**RNA helicase (DDX52), Gallus gallus [Q5F3Y6]**

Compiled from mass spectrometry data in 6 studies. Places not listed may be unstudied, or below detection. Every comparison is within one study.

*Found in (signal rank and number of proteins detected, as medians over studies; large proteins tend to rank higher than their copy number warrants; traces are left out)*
chondrogenic micromass culture; #2100 of 5900 (1 study)
DT40 cells; #2400 of 5100 (2 studies, 1800 to 3100)
bursa of Fabricius (Gallus gallus with Reticuloendotheliosis virus); #2700 of 5600 (1 study)
midbrain; #2800 of 5800 (1 study)

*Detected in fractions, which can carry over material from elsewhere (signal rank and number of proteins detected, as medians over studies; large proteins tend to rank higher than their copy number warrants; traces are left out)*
DT40 cells, chromatin; #990 of 4200 (1 study)

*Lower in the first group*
day 15 vs day 1 of chondrogenic culture, in chondrogenic micromass cultures from chicken embryonic limb bud chondroprogenitor cells: 1.6x (n=3)
day 6 vs day 1 of chondrogenic culture, in chondrogenic micromass cultures from chicken embryonic limb bud chondroprogenitor cells: 1.9x (n=3)

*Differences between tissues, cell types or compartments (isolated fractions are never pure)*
migrasomes (collagen) vs cell body, in Gallus gallus embryo cells: 1.7x lower (n=3)
migrasomes (trypsin) vs cell body, in Gallus gallus embryo cells: 1.6x lower (n=2)